Protein composition of young mouse back skin (rows 1–256 of 2562)

Whole back skin was taken from young mice, snap frozen, ground and lysed in full, so the sample holds epidermis, hair follicles, dermis, blood and the thin skin muscle layer. The study asks how the hair follicle stem cell niche changes with age.

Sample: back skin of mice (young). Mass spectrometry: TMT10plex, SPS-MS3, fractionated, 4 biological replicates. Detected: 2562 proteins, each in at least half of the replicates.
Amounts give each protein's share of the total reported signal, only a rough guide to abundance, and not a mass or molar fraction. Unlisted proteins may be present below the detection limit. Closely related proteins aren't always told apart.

Rank,Gene name,Abundance (ppm)
1,Col1a1,68000
2,Alb,37000
3,Col1a2,36000
4,Ahnak,20000
5,Krt5,19000
6,Krt86,18000
7,Col6a3,17000
8,Tf,13000
9,H4c1,13000
10,Hbb-b1,12000
11,Lum,11000
12,Krt33a,10000
13,Krt10,10000
14,Ogn,8900
15,Krt77,8400
16,Dsp,8400
17,Krt15,8300
18,Eef1a1,7900
19,Sfn,7800
20,Myh1,7800
21,Krt14,7400
22,Col3a1,7100
23,Actg1/Actb,6900
24,Serpina3k,6600
25,Vim,6400
26,Lgals7,6200
27,Plec,6100
28,Dcn,5900
29,Myh9,5700
30,H2bc4/H2bc18/H2bc9/…,5200
31,Krt1,5000
32,Krt33b,5000
33,Aspn,4900
34,Lmna,4600
35,Sptan1,4500
36,Flna,4500
37,Col6a1,4500
38,Serpina1d,4300
39,Pdia3,4100
40,Hspa8,3900
41,Prelp,3900
42,Myh11,3900
43,Eno1,3700
44,Krt17,3500
45,S100a11,3200
46,Krt79,3200
47,Krt87,3200
48,Col6a2,3100
49,Fbn1,3000
50,Atp5f1a,3000
51,Hba,3000
52,Ywhaz,3000
53,Bgn,2900
54,Krt6a,2900
55,Vcp,2900
56,Sptbn1,2800
57,Anxa2,2800
58,Anxa1,2600
59,Tnxb,2600
60,Fasn,2500
61,Actn4,2500
62,Tkt,2500
63,Hspa5,2400
64,Krt16,2400
65,Krt34,2400
66,Hsp90ab1,2200
67,Serpinh1,2200
68,Gsn,2200
69,Acta1,2100
70,Anxa8,2100
71,H2ac20/Hist2h2aa1,2100
72,Flnb,2100
73,Atp5f1b,2000
74,Hsp90b1,2000
75,Tuba1b,2000
76,Col7a1,2000
77,Eef2,2000
78,Calm4,2000
79,Hadha,1900
80,Ckm,1900
81,Myl6,1900
82,Ca3,1900
83,P4hb,1900
84,Krt85,1800
85,Pzp,1800
86,Ppl,1800
87,Aldoa,1800
88,Anxa5,1700
89,Lgals1,1700
90,Tubb5,1700
91,Tpi1,1700
92,Ckap4,1700
93,Krt84,1600
94,Myl1,1600
95,Tln1,1600
96,Tagln2,1600
97,Eppk1,1600
98,Ttn,1600
99,Hpx,1500
100,Iqgap1,1500
101,Anxa6,1500
102,Mdh1,1500
103,Cltc,1500
104,Col5a1,1400
105,Serpinc1,1400
106,Msn,1400
107,Fga,1400
108,Myh4,1400
109,H3c2,1400
110,Lama3,1400
111,Dync1h1,1400
112,Prdx6,1300
113,Mug1,1300
114,Jup,1300
115,Ftl1,1300
116,Serpina1c,1300
117,Fgg,1200
118,Cfl1,1200
119,Pkm,1200
120,Postn,1200
121,Apoa1,1200
122,Calr,1200
123,Itgb4,1200
124,Fgb,1200
125,Ahnak2,1200
126,Lmnb1,1200
127,Dsc3,1200
128,Ywhae,1200
129,Ahsg,1200
130,Nme2,1200
131,Prdx5,1200
132,Oxct1,1100
133,Vdac1,1100
134,Ncl,1100
135,Aebp1,1100
136,Hspa1b,1100
137,Uba1,1100
138,Pkp1,1100
139,Lamc1,1100
140,Hspg2,1100
141,H1-5,1100
142,Tpm3-rs7,1100
143,Hspb1,1100
144,Col12a1,1100
145,F13a1,1100
146,Slc25a5,1100
147,Hspd1,1100
148,Rps2,1100
149,Syncrip,1000
150,Sod1,1000
151,Lgals3,1000
152,Trim29,1000
153,Aldh3a1,1000
154,Dpysl2,1000
155,Apoa4,1000
156,Gdi2,1000
157,Gc,1000
158,Dstn,990
159,Hnrnpu,980
160,Myl11,980
161,Ctsd,970
162,Tpm2,960
163,Ldha,960
164,Ywhab,950
165,Glud1,940
166,Mrc1,940
167,Krt71,940
168,Gapdh,930
169,Hadhb,920
170,Ppia,920
171,Fn1,910
172,Ces1c,910
173,Kng1,910
174,Ighg2b,890
175,Rnh1,890
176,Rps7,890
177,Pkp3,880
178,Acaa2,880
179,Ppib,850
180,Rps3,850
181,Actn1,840
182,Idh1,840
183,Tgfbi,840
184,Ttr,830
185,Gstm1,820
186,Uba52/Rps27a/Ubb/…,820
187,Krt83,810
188,Srpx,810
189,Dpt,800
190,Cpa3,790
191,Prdx1,780
192,Rps8,780
193,Igkc,770
194,Tpt1,770
195,Fabp4,770
196,Serpinb5,760
197,Krt25,760
198,Krt75,760
199,Acly,760
200,Septin7,750
201,Des,750
202,H2-D1/H2-L,750
203,Pdia4,740
204,Krtap8-1,740
205,Lcp1,740
206,Lamb2,740
207,Akr1b1,740
208,Serpinb6,740
209,Col17a1,730
210,Npm1,730
211,Serpinf1,720
212,Idh2,720
213,Pgk1,720
214,Myl12b,720
215,Lama4,710
216,Rpl13,710
217,Vdac2,710
218,Mup2,700
219,Rpn1,690
220,Gpi,690
221,Itga6,690
222,Itih1,690
223,Klk10,690
224,Ddx5,690
225,Pabpc1,690
226,Sbsn,680
227,Aco2,680
228,Echdc1,680
229,C3,680
230,Myh14,680
231,Cat,670
232,Itih3,670
233,Ppic,670
234,Canx,660
235,Calu,660
236,Tubb4b,660
237,Aldh1a1,660
238,Mcpt4,660
239,Rps3a,660
240,Eif5a,650
241,Rpl7a,650
242,Vcl,640
243,Fth1,640
244,Eef1g,640
245,Lamb3,640
246,Ehd2,630
247,Tecr,630
248,Rpl35a,630
249,Hnrnpa2b1,630
250,Oat,630
251,Cycs,620
252,Dsg1a,620
253,Atp1a1,620
254,Mgll,620
255,Pvalb,620
256,Dsg3,620

Fibrillar collagens and small leucine-rich proteoglycans (lumican, mimecan, decorin, asporin, prolargin) from the dermis rank near the top. So do epidermal keratins (Krt5, Krt14, Krt10, Krt1) and cuticular hair keratins (Krt86, Krt33a/b) from hair shafts. Albumin, transferrin and haemoglobin come from blood in the tissue, and skeletal myosin Myh1 most likely comes from the panniculus carnosus muscle beneath mouse skin.